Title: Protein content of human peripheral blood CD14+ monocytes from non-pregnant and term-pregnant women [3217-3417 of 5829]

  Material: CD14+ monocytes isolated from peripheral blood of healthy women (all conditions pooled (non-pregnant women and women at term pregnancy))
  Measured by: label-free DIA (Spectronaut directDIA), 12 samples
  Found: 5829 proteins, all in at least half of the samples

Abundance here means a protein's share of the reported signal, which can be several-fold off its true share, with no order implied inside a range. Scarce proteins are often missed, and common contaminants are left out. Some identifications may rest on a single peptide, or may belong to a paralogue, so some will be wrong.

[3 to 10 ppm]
  ACSF2, Medium-chain acyl-CoA ligase ACSF2, mitochondrial [Q96CM8]
  ACSL5, Long-chain-fatty-acid--CoA ligase 5 [Q9ULC5]
  ADAM9, Disintegrin and metalloproteinase domain-containing protein 9 [Q13443]
  ADPRH, ADP-ribosylhydrolase ARH1 [P54922]
  AK4, Adenylate kinase 4, mitochondrial [P27144]
  AKAP8L, A-kinase anchor protein 8-like [Q9ULX6]
  AKAP9, A-kinase anchor protein 9 [Q99996]
  ALG1, Chitobiosyldiphosphodolichol beta-mannosyltransferase [Q9BT22]
  ALG11, GDP-Man:Man(3)GlcNAc(2)-PP-Dol alpha-1,2-mannosyltransferase [Q2TAA5]
  ALG8, Alpha-1,3-glucosyltransferase [H0YDD3]
  APLP2, Amyloid beta precursor like protein 2 [Q06481]
  APOL2, Apolipoprotein L2 [Q9BQE5]
  ARL1, ADP-ribosylation factor-like protein 1 [P40616]
  ARL2, ADP-ribosylation factor-like protein 2 [P36404]
  ARMC1, Armadillo repeat-containing protein 1 [Q9NVT9]
  ARMCX3, Armadillo repeat-containing X-linked protein 3 [Q9UH62]
  ASF1A, Histone chaperone ASF1A [Q9Y294]
  ATAD2B, ATPase family AAA domain-containing protein 2B [Q9ULI0]
  AVL9, Late secretory pathway protein AVL9 homolog [Q8NBF6]
  BCL10, B-cell lymphoma/leukemia 10 [O95999]
  CAMKK2, Calcium/calmodulin-dependent protein kinase kinase 2 [Q96RR4]
  CARD8, Caspase recruitment domain-containing protein 8 [Q9Y2G2]
  CASP7, Caspase-7 [P55210]
  CCDC51, Mitochondrial potassium channel [Q96ER9]
  CCNY, Cyclin-Y [Q8ND76]
  CCR1, C-C chemokine receptor type 1 [P32246]
  CDC23, Cell division cycle protein 23 homolog [Q9UJX2]
  CEACAM8, Cell adhesion molecule CEACAM8 [P31997]
  CEBPB, CCAAT/enhancer-binding protein beta [P17676]
  CHCHD4, Mitochondrial intermembrane space import and assembly protein 40 [Q8N4Q1]
  CHD2, Chromodomain-helicase-DNA-binding protein 2 [O14647]
  CHMP4A, Charged multivesicular body protein 4a [Q9BY43]
  CLP1, Polyribonucleotide 5'-hydroxyl-kinase Clp1 [Q92989]
  COMMD5, COMM domain-containing protein 5 [Q9GZQ3]
  COQ7, NADPH-dependent 3-demethoxyubiquinone 3-hydroxylase, mitochondrial [Q99807]
  COX17, Cytochrome c oxidase copper chaperone [Q14061]
  CPNE8, Copine-8 [Q86YQ8]
  CPSF4, Cleavage and polyadenylation specificity factor subunit 4 [O95639]
  CRELD2, Protein disulfide isomerase CRELD2 [Q6UXH1]
  CTDSPL2, CTD small phosphatase-like protein 2 [Q05D32]
  CTPS2, CTP synthase 2 [Q9NRF8]
  CTSL, Procathepsin L [P07711]
  CWC27, Spliceosome-associated protein CWC27 homolog [Q6UX04]
  DHCR24, Delta(24)-sterol reductase [Q15392]
  DHX29, ATP-dependent RNA helicase DHX29 [Q7Z478]
  DIDO1, Death-inducer obliterator 1 [Q9BTC0]
  DIPK2A, Divergent protein kinase domain 2A [Q8NDZ4]
  DOP1B, Protein DOP1B [Q9Y3R5]
  DPAGT1, UDP-N-acetylglucosamine--dolichyl-phosphate N-acetylglucosaminephosphotransferase [Q9H3H5]
  DPF2, Zinc finger protein ubi-d4 [Q92785]
  DTNBP1, Dysbindin [Q96EV8]
  EP300, Histone acetyltransferase p300 [Q09472]
  EPPK1, Epiplakin [P58107]
  ETV6, Transcription factor ETV6 [P41212]
  EXOSC10, Exosome complex component 10 [Q01780]
  EXOSC7, Exosome complex component RRP42 [Q15024]
  FAM3C, Protein FAM3C [Q92520]
  FHL1, Four and a half LIM domains protein 1 [Q5JXI8]
  FN1, Fibronectin [P02751]
  FTSJ3, pre-rRNA 2'-O-ribose RNA methyltransferase FTSJ3 [Q8IY81]
  FUCA2, Plasma alpha-L-fucosidase [Q9BTY2]
  GDE1, Glycerophosphodiester phosphodiesterase 1 [Q9NZC3]
  GID8, Glucose-induced degradation protein 8 homolog [Q9NWU2]
  GLUL, Glutamine synthetase [P15104]
  GP5, Platelet glycoprotein V [P40197]
  GRWD1, Glutamate-rich WD repeat-containing protein 1 [Q9BQ67]
  GSK3B, Glycogen synthase kinase-3 beta [P49841]
  GTF3C1, General transcription factor 3C polypeptide 1 [Q12789]
  HACD4, Very-long-chain (3R)-3-hydroxyacyl-CoA dehydratase 4 [Q5VWC8]
  HDAC3, Histone deacetylase 3 [O15379]
  HDAC6, Protein deacetylase HDAC6 [Q9UBN7]
  HMSD, Serpin-like protein HMSD [A8MTL9]
  HOMER3, Homer protein homolog 3 [Q9NSC5]
  HPSE, Heparanase [Q9Y251]
  HYPK, Huntingtin-interacting protein K [Q9NX55]
  IFT27, Intraflagellar transport protein 27 homolog [Q9BW83]
  IMPACT, Protein IMPACT [Q9P2X3]
  INTS7, Integrator complex subunit 7 [Q9NVH2]
  IQSEC1, IQ motif and SEC7 domain-containing protein 1 [Q6DN90]
  IRAG2, Inositol 1,4,5-triphosphate receptor associated 2 [Q12912]
  IRF8, Interferon regulatory factor 8 [Q02556]
  IRGQ, Immunity-related GTPase family Q protein [Q8WZA9]
  KCNA10, Potassium voltage-gated channel subfamily A member 10 [Q16322]
  KDM5C, Lysine-specific demethylase 5C [P41229]
  LARS2, Leucine--tRNA ligase, mitochondrial [Q15031]
  LCMT1, Leucine carboxyl methyltransferase 1 [Q9UIC8]
  LILRB4, Leukocyte immunoglobulin-like receptor subfamily B member 4 [A0A0A0MS20]
  LRRC8D, Volume-regulated anion channel subunit LRRC8D [Q7L1W4]
  LST1, Leukocyte-specific transcript 1 protein [O00453]
  LZTFL1, Leucine zipper transcription factor-like protein 1 [Q9NQ48]
  MAD1L1, Mitotic spindle assembly checkpoint protein MAD1 [Q9Y6D9]
  MAD2L1, Mitotic spindle assembly checkpoint protein MAD2A [Q13257]
  MAGOH, Protein mago nashi homolog [P61326]
  MAN2B2, Epididymis-specific alpha-mannosidase [Q9Y2E5]
  MAP2K6, Dual specificity mitogen-activated protein kinase kinase 6 [P52564]
  MAP3K2, Mitogen-activated protein kinase kinase kinase 2 [Q9Y2U5]
  MAU2, MAU2 chromatid cohesion factor homolog [Q9Y6X3]
  MED1, Mediator of RNA polymerase II transcription subunit 1 [Q15648]
  MICU2, Calcium uptake protein 2, mitochondrial [Q8IYU8]
  MINDY1, Ubiquitin carboxyl-terminal hydrolase MINDY-1 [Q8N5J2]
  MMP8, Neutrophil collagenase [P22894]
  MOB2, MOB kinase activator 2 [Q70IA6]
  MROH1, Maestro heat-like repeat-containing protein family member 1 [Q8NDA8]
  MRPL1, Large ribosomal subunit protein uL1m [Q9BYD6]
  MRPL37, Large ribosomal subunit protein mL37 [Q9BZE1]
  MRPS35, Small ribosomal subunit protein mS35 [P82673]
  MRRF, Ribosome-recycling factor, mitochondrial [Q96E11]
  MT-ND4, NADH-ubiquinone oxidoreductase chain 4 [P03905]
  MTMR1, Phosphatidylinositol-3-phosphate phosphatase MTMR1 [Q13613]
  MTMR2, Phosphatidylinositol-3,5-bisphosphate 3-phosphatase MTMR2 [Q13614]
  MTMR9, Myotubularin-related protein 9 [Q96QG7]
  MTX2, Metaxin-2 [O75431]
  MVD, Diphosphomevalonate decarboxylase [P53602]
  MYCBPAP, MYCBP-associated protein [Q8TBZ2]
  MYEF2, Myelin expression factor 2 [Q9P2K5]
  NAA50, N-alpha-acetyltransferase 50 [Q9GZZ1]
  NCBP2, Nuclear cap-binding protein subunit 2 [P52298]
  NDRG3, Protein NDRG3 [Q9UGV2]
  NRBF2, Nuclear receptor-binding factor 2 [Q96F24]
  NUBP1, Cytosolic Fe-S cluster assembly factor NUBP1 [P53384]
  NUDCD1, NudC domain-containing protein 1 [Q96RS6]
  OPA3, Optic atrophy 3 protein [Q9H6K4]
  ORM1, Alpha-1-acid glycoprotein 1 [P02763]
  ORMDL1, ORM1-like protein 1 [Q9P0S3]
  OSBPL1A, Oxysterol-binding protein-related protein 1 [Q9BXW6]
  PAPSS2, Bifunctional 3'-phosphoadenosine 5'-phosphosulfate synthase 2 [O95340]
  PARL, Presenilin-associated rhomboid-like protein, mitochondrial [Q9H300]
  PARP12, Protein mono-ADP-ribosyltransferase PARP12 [Q9H0J9]
  PBXIP1, Pre-B-cell leukemia transcription factor-interacting protein 1 [Q96AQ6]
  PCCB, Propionyl-CoA carboxylase beta chain, mitochondrial [P05166]
  PEX19, Peroxisomal biogenesis factor 19 [P40855]
  PGAM4, Probable phosphoglycerate mutase 4 [Q8N0Y7]
  PIAS4, E3 SUMO-protein ligase PIAS4 [Q8N2W9]
  PLGRKT, Plasminogen receptor (KT) [Q9HBL7]
  POLDIP2, Polymerase delta-interacting protein 2 [Q9Y2S7]
  PPP1R10, Serine/threonine-protein phosphatase 1 regulatory subunit 10 [Q96QC0]
  PPP2R2D, Serine/threonine-protein phosphatase 2A 55 kDa regulatory subunit B delta isoform [Q66LE6]
  PRKAR2B, cAMP-dependent protein kinase type II-beta regulatory subunit [P31323]
  PRPF39, Pre-mRNA-processing factor 39 [Q86UA1]
  PTEN, Phosphatidylinositol 3,4,5-trisphosphate 3-phosphatase and dual-specificity protein phosphatase PTEN [P60484]
  PTER, N-acetyltaurine hydrolase [Q96BW5]
  PTGES2, Prostaglandin E synthase 2 [Q9H7Z7]
  PTRH2, Peptidyl-tRNA hydrolase 2, mitochondrial [Q9Y3E5]
  RAB9A, Ras-related protein Rab-9A [P51151]
  RABGEF1, Rab5 GDP/GTP exchange factor [Q9UJ41]
  RANBP10, Ran-binding protein 10 [Q6VN20]
  RASSF5, Ras association domain-containing protein 5 [Q8WWW0]
  RBM27, RNA-binding protein 27 [Q9P2N5]
  RFLNB, Refilin-B [Q8N5W9]
  RNF181, E3 ubiquitin-protein ligase RNF181 [Q9P0P0]
  RPL31, Large ribosomal subunit protein eL31 [P62899]
  RPL37A, Large ribosomal subunit protein eL43 [P61513]
  RPLP1, Large ribosomal subunit protein P1 [P05386]
  RPRD1A, Regulation of nuclear pre-mRNA domain-containing protein 1A [Q96P16]
  RUSF1, RUS family member 1 [Q96GQ5]
  RWDD1, RWD domain-containing protein 1 [Q9H446]
  SAMD9L, Sterile alpha motif domain-containing protein 9-like [Q8IVG5]
  SCRN3, Secernin-3 [Q0VDG4]
  SEPHS1, Selenide, water dikinase 1 [P49903]
  SF3B4, Splicing factor 3B subunit 4 [Q15427]
  SGTB, Small glutamine-rich tetratricopeptide repeat-containing protein beta [Q96EQ0]
  SLC12A6, Solute carrier family 12 member 6 [Q9UHW9]
  SLC25A51, Mitochondrial nicotinamide adenine dinucleotide transporter SLC25A51 [Q9H1U9]
  SLC30A1, Proton-coupled zinc antiporter SLC30A1 [Q9Y6M5]
  SLC35B2, Adenosine 3'-phospho 5'-phosphosulfate transporter 1 [Q8TB61]
  SLC7A7, Y+L amino acid transporter 1 [Q9UM01]
  SMAP1, Stromal membrane-associated protein 1 [Q8IYB5]
  SMCR8, Guanine nucleotide exchange protein SMCR8 [Q8TEV9]
  SNCA, Alpha-synuclein [P37840]
  SRBD1, S1 RNA-binding domain-containing protein 1 [Q8N5C6]
  SRP19, Signal recognition particle 19 kDa protein [P09132]
  STRN3, Striatin-3 [Q13033]
  STUB1, E3 ubiquitin-protein ligase CHIP [Q9UNE7]
  STX6, Syntaxin-6 [O43752]
  STXBP5, Syntaxin-binding protein 5 [Q5T5C0]
  SYNJ1, Synaptojanin-1 [O43426]
  TBC1D23, TBC1 domain family member 23 [Q9NUY8]
  TBC1D2B, TBC1 domain family member 2B [Q9UPU7]
  TDRD7, Tudor domain-containing protein 7 [Q8NHU6]
  TEP1, Telomerase protein component 1 [Q99973]
  TERF2, Telomeric repeat-binding factor 2 [Q15554]
  TFIP11, Tuftelin-interacting protein 11 [Q9UBB9]
  TIMM10, Mitochondrial import inner membrane translocase subunit Tim10 [P62072]
  TLR1, Toll-like receptor 1 [Q15399]
  TMED1, Transmembrane emp24 domain-containing protein 1 [Q13445]
  TNPO2, Transportin-2 [O14787]
  TRAPPC10, Trafficking protein particle complex subunit 10 [P48553]
  TRAPPC9, Trafficking protein particle complex subunit 9 [Q96Q05]
  TRPV2, Transient receptor potential cation channel subfamily V member 2 [Q9Y5S1]
  TUBAL3, Tubulin alpha chain-like 3 [A6NHL2]
  TUT7, Terminal uridylyltransferase 7 [Q5VYS8]
  UBA5, Ubiquitin-like modifier-activating enzyme 5 [Q9GZZ9]
  UBASH3B, Ubiquitin-associated and SH3 domain-containing protein B [Q8TF42]
  UBE2G2, Ubiquitin-conjugating enzyme E2 G2 [P60604]
  UVRAG, UV radiation resistance-associated gene protein [Q9P2Y5]
  VAV2, Guanine nucleotide exchange factor VAV2 [P52735]
  VAV3, Guanine nucleotide exchange factor VAV3 [Q9UKW4]
  WASH3P/WASH2P, Putative WAS protein family homolog 3 [C4AMC7]
  WDR43, WD repeat-containing protein 43 [Q15061]
  WDR81, WD repeat-containing protein 81 [Q562E7]
  ZG16B, Pancreatic adenocarcinoma up-regulated factor [Q96DA0]